# Survival of motor neuron-related-splicing factor 30 (tdrd-3), Caenorhabditis elegans

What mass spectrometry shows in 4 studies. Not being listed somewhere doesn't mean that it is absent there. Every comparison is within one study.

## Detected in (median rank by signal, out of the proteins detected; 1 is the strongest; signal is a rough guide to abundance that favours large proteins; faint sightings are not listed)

- whole animal | #2800 of 4700 (2 studies, 2500 to 3100)
- whole organism | #3100 of 5300 (1 study)

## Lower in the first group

- insoluble protein aggregates from Caenorhabditis elegans; day 6 vs day 0, wild type: 2.8x (n=3)

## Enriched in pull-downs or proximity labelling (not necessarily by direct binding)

- oligo(dT) pull-downs from young adult wild-type Caenorhabditis elegans worms; UV-crosslinked vs non-crosslinked oligo(dT) capture, wild type: 66x (n=2)
- oligo(dT) pull-downs from young adult vhl-1(ok161) mutant Caenorhabditis elegans worms; UV-crosslinked vs non-crosslinked oligo(dT) capture, vhl-1(ok161) mutant: 17x (n=2)